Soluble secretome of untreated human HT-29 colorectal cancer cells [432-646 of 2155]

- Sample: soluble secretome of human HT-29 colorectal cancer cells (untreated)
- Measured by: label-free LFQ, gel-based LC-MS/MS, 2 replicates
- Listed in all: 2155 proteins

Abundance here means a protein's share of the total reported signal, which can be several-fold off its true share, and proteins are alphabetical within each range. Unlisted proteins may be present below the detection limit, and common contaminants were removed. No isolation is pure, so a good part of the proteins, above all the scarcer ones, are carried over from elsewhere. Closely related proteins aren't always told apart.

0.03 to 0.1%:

| gene | protein name |
| --- | --- |
| ABHD14B | Putative protein-lysine deacylase ABHD14B |
| ANP32A/ANP32D/ANP32CP | Acidic leucine-rich nuclear phosphoprotein 32 family member A |
| ANXA10 | Annexin A10 |
| AREG | Amphiregulin |
| CENPF/VCAM1 | Centromere protein F |
| CTTN | Src substrate cortactin |
| EIF3B | Eukaryotic translation initiation factor 3 subunit B |
| FKBP3 | Peptidyl-prolyl cis-trans isomerase FKBP3 |
| LTA4H | Leukotriene A-4 hydrolase |
| METRNL | Meteorin-like protein |
| NECTIN2 | Nectin-2 |
| NME1 | Nucleoside diphosphate kinase A |
| OLA1 | Obg-like ATPase 1 |
| PFN2 | Profilin-2 |
| PLXNB2 | Plexin-B2 |
| PPP2R1A | Serine/threonine-protein phosphatase 2A 65 kDa regulatory subunit A alpha isoform |
| PRMT1 | Protein arginine N-methyltransferase 1 |
| PTGFRN | Prostaglandin F2 receptor negative regulator |
| SERPINB5 | Serpin B5 |
| TLN1 | Talin-1 |
| UGP2 | UTP--glucose-1-phosphate uridylyltransferase |
| ZBTB8OS | Protein archease |

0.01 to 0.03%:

| gene name | protein name |
| --- | --- |
| ADH5 | Alcohol dehydrogenase class-3 |
| ADSS2/ADSS1 | Adenylosuccinate synthetase isozyme 2 |
| AIMP1 | Aminoacyl tRNA synthase complex-interacting multifunctional protein 1 |
| AK1/AK5 | Adenylate kinase isoenzyme 1 |
| ALYREF | THO complex subunit 4 |
| API5 | Apoptosis inhibitor 5 |
| ARPC5 | Actin-related protein 2/3 complex subunit 5 |
| ASL | Argininosuccinate lyase |
| ATP1A1 | Sodium/potassium-transporting ATPase subunit alpha-1 |
| ATP6AP1 | V-type proton ATPase subunit S1 |
| BLVRB | Flavin reductase (NADPH) |
| BPNT1 | 3'(2'),5'-bisphosphate nucleotidase 1 |
| BROX | BRO1 domain-containing protein BROX |
| C11orf54 | Ester hydrolase C11orf54 |
| CA9 | Carbonic anhydrase 9 |
| CAPNS1/CAPNS2 | Calpain small subunit 1 |
| CAPRIN1 | Caprin-1 |
| CAPZA2 | F-actin-capping protein subunit alpha-2 |
| CBX3 | Chromobox protein homolog 3 |
| CD59 | CD59 glycoprotein |
| CLSTN3 | Calsyntenin-3 |
| CLU | Clusterin |
| CMBL | Carboxymethylenebutenolidase homolog |
| CNBP | CCHC-type zinc finger nucleic acid binding protein |
| CNDP2 | Cytosolic non-specific dipeptidase |
| COL18A1 | Collagen alpha-1(XVIII) chain |
| COPA | Coatomer subunit alpha |
| COPB2 | Coatomer subunit beta' |
| CORO1B | Coronin-1B |
| CORO1C/CORO6 | Coronin-1C |
| CSRP1 | Cysteine and glycine-rich protein 1 |
| DARS1 | Aspartate--tRNA ligase, cytoplasmic |
| DCPS | m7GpppX diphosphatase |
| DDR1/DDR2 | Epithelial discoidin domain-containing receptor 1 |
| DDT/DDTL | D-dopachrome decarboxylase |
| DDX17 | Probable ATP-dependent RNA helicase DDX17 |
| DNAJB11 | DnaJ homolog subfamily B member 11 |
| DNASE2 | Deoxyribonuclease-2-alpha |
| DPP7 | Dipeptidyl peptidase 2 |
| DPYSL2 | Dihydropyrimidinase-related protein 2 |
| DSC2 | Desmocollin-2 |
| DSP | Desmoplakin |
| DYNC1H1 | Cytoplasmic dynein 1 heavy chain 1 |
| EDF1 | Endothelial differentiation-related factor 1 |
| EEF1B2 | Elongation factor 1-beta |
| EEF1D | Elongation factor 1-delta |
| EGFR | Epidermal growth factor receptor |
| EIF2S1 | Eukaryotic translation initiation factor 2 subunit 1 |
| EIF2S3/EIF2S3B | Eukaryotic translation initiation factor 2 subunit 3 |
| EIF3I | Eukaryotic translation initiation factor 3 subunit I |
| EIF4A2 | Eukaryotic initiation factor 4A-II |
| EIF4H | Eukaryotic translation initiation factor 4H |
| ELAVL1/ELAVL2/ELAVL4 | ELAV-like protein 1 |
| ENO2 | Gamma-enolase |
| ENOPH1 | Enolase-phosphatase E1 |
| EPHB4/EPHA8 | Ephrin type-B receptor 4 |
| ERP29 | Endoplasmic reticulum resident protein 29 |
| ESD | S-formylglutathione hydrolase |
| ETF1 | Eukaryotic peptide chain release factor subunit 1 |
| EXT2 | Exostosin-2 |
| FKBP1A/FKBP1C | Peptidyl-prolyl cis-trans isomerase FKBP1A |
| FTH1 | Ferritin heavy chain |
| FUBP1 | Far upstream element-binding protein 1 |
| FUCA1 | Tissue alpha-L-fucosidase |
| G3BP1 | Ras GTPase-activating protein-binding protein 1 |
| GDI1 | Rab GDP dissociation inhibitor alpha |
| GLA | Alpha-galactosidase A |
| GLB1/GLB1L | Beta-galactosidase |
| GLOD4 | Glyoxalase domain-containing protein 4 |
| GLRX3 | Glutaredoxin-3 |
| GLUD1 | Glutamate dehydrogenase 1, mitochondrial |
| GNPDA1 | Glucosamine-6-phosphate deaminase 1 |
| GPC1 | Glypican-1 |
| GRB2 | Growth factor receptor-bound protein 2 |
| HINT1 | Adenosine 5'-monophosphoramidase HINT1 |
| HK1/HK3 | Hexokinase-1 |
| HMGA1 | High mobility group protein HMG-I/HMG-Y |
| HMGB3 | High mobility group protein B3 |
| HNRNPR | Heterogeneous nuclear ribonucleoprotein R |
| HPRT1 | Hypoxanthine-guanine phosphoribosyltransferase |
| HS3ST1 | Heparan sulfate glucosamine 3-O-sulfotransferase 1 |
| HYOU1/TEX15 | Hypoxia up-regulated protein 1 |
| IARS1 | Isoleucine--tRNA ligase, cytoplasmic |
| IDE | Insulin-degrading enzyme |
| ITGA6 | Integrin alpha-6 |
| KHSRP | Far upstream element-binding protein 2 |
| KTN1 | Kinectin |
| LACTB2 | Endoribonuclease LACTB2 |
| LAMP1 | Lysosome-associated membrane glycoprotein 1 |
| LARS1 | Leucine--tRNA ligase, cytoplasmic |
| LYPLA1 | Acyl-protein thioesterase 1 |
| MAGOHB | Protein mago nashi homolog 2 |
| MANBA | Beta-mannosidase |
| MAT2B | Methionine adenosyltransferase 2 subunit beta |
| MCM6 | DNA replication licensing factor MCM6 |
| ME1/ME3 | NADP-dependent malic enzyme |
| MGAT5/CCDC126 | Alpha-1,6-mannosylglycoprotein 6-beta-N-acetylglucosaminyltransferase A |
| MYDGF | Myeloid-derived growth factor |
| MYH14 | Myosin-14 |
| NAA50 | N-alpha-acetyltransferase 50 |
| NAPA | Alpha-soluble NSF attachment protein |
| NAPRT | Nicotinate phosphoribosyltransferase |
| NARS1 | Asparagine--tRNA ligase, cytoplasmic |
| NASP | Nuclear autoantigenic sperm protein |
| NAXE | NAD(P)H-hydrate epimerase |
| NHERF1 | Na(+)/H(+) exchange regulatory cofactor NHE-RF1 |
| NIT2 | Omega-amidase NIT2 |
| NONO | Non-POU domain-containing octamer-binding protein |
| NUTF2 | Nuclear transport factor 2 |
| PAFAH1B1 | Platelet-activating factor acetylhydrolase IB subunit beta |
| PAFAH1B2 | Platelet-activating factor acetylhydrolase IB subunit alpha2 |
| PARP1 | Poly [ADP-ribose] polymerase 1 |
| PCBD1 | Pterin-4-alpha-carbinolamine dehydratase |
| PCBP2/PCBP3 | Poly(rC)-binding protein 2 |
| PCDH1 | Protocadherin-1 |
| PCMT1 | Protein-L-isoaspartate(D-aspartate) O-methyltransferase |
| PDCD6 | Programmed cell death protein 6 |
| PEPD | Xaa-Pro dipeptidase |
| PFDN2 | Prefoldin subunit 2 |
| PFKP | ATP-dependent 6-phosphofructokinase, platelet type |
| PGM1 | Phosphoglucomutase-1 |
| PGM2 | Phosphopentomutase |
| PLBD2 | Putative phospholipase B-like 2 |
| PLS1 | Plastin-1 |
| PPL | Periplakin |
| PPP1CA | Serine/threonine-protein phosphatase PP1-alpha catalytic subunit |
| PPP5C | Serine/threonine-protein phosphatase 5 |
| PRKCSH | Glucosidase 2 subunit beta |
| PSMB7 | Proteasome subunit beta type-7 |
| PSMD11 | 26S proteasome non-ATPase regulatory subunit 11 |
| PSMD2 | 26S proteasome non-ATPase regulatory subunit 2 |
| PSME3 | Proteasome activator complex subunit 3 |
| PTGES3 | Prostaglandin E synthase 3 |
| PUF60 | Poly(U)-binding-splicing factor PUF60 |
| PYGL | Glycogen phosphorylase, liver form |
| RARS1 | Arginine--tRNA ligase, cytoplasmic |
| RBBP4 | Histone-binding protein RBBP4 |
| RBBP7 | Histone-binding protein RBBP7 |
| RBM3 | RNA-binding protein 3 |
| REXO2 | Oligoribonuclease, mitochondrial |
| RHOA | Transforming protein RhoA |
| ROCK2 | Rho-associated protein kinase 2 |
| RPL30 | Large ribosomal subunit protein eL30 |
| RPS11 | Small ribosomal subunit protein uS17 |
| RPS18 | Small ribosomal subunit protein uS13 |
| RPS20 | Small ribosomal subunit protein uS10 |
| RPS28 | Small ribosomal subunit protein eS28 |
| RPS4X | Small ribosomal subunit protein eS4, X isoform |
| RRBP1 | Ribosome-binding protein 1 |
| SAE1 | SUMO-activating enzyme subunit 1 |
| SCP2 | Sterol carrier protein 2 |
| SDC1 | Syndecan-1 |
| SEMA3A | Semaphorin-3A |
| SEPTIN7/SEPTIN14 | Septin-7 |
| SEPTIN9 | Septin-9 |
| SERBP1 | SERPINE1 mRNA-binding protein 1 |
| SERPINE2 | Glia-derived nexin |
| SF3B1 | Splicing factor 3B subunit 1 |
| SH3BGRL | Adapter SH3BGRL |
| SLC3A2 | Amino acid transporter heavy chain SLC3A2 |
| SLITRK6/SLITRK5 | SLIT and NTRK-like protein 6 |
| SNRNP200 | U5 small nuclear ribonucleoprotein 200 kDa helicase |
| SNRPD1 | Small nuclear ribonucleoprotein Sm D1 |
| SNRPE | Small nuclear ribonucleoprotein E |
| SORL1 | Sortilin-related receptor |
| SRI | Sorcin |
| ST13/ST13P5/ST13P4 | Hsc70-interacting protein |
| ST3GAL1 | CMP-N-acetylneuraminate-beta-galactosamide-alpha-2,3-sialyltransferase 1 |
| STMN1 | Stathmin |
| STRAP | Serine-threonine kinase receptor-associated protein |
| SUMO2/SUMO4 | Small ubiquitin-related modifier 2 |
| TFPI | Tissue factor pathway inhibitor |
| TGM2/TGM5 | Protein-glutamine gamma-glutamyltransferase 2 |
| TPM4 | Tropomyosin alpha-4 chain |
| TPPP3 | Tubulin polymerization-promoting protein family member 3 |
| TPR | Nucleoprotein TPR |
| TRIM28 | Transcription intermediary factor 1-beta |
| TSPAN8 | Tetraspanin-8 |
| TWF1 | Twinfilin-1 |
| TXNDC17 | Thioredoxin domain-containing protein 17 |
| TXNDC5 | Thioredoxin domain-containing protein 5 |
| TXNL1 | Thioredoxin-like protein 1 |
| UBA2 | SUMO-activating enzyme subunit 2 |
| UBE2K | Ubiquitin-conjugating enzyme E2 K |
| UBE2L3 | Ubiquitin-conjugating enzyme E2 L3 |
| UBE2M | NEDD8-conjugating enzyme Ubc12 |
| UGDH | UDP-glucose 6-dehydrogenase |
| USP14 | Ubiquitin carboxyl-terminal hydrolase 14 |
| VPS29 | Vacuolar protein sorting-associated protein 29 |
| VPS35 | Vacuolar protein sorting-associated protein 35 |
| VWA1 | von Willebrand factor A domain-containing protein 1 |
| XPO1 | Exportin-1 |
| YBX1 | Y-box-binding protein 1 |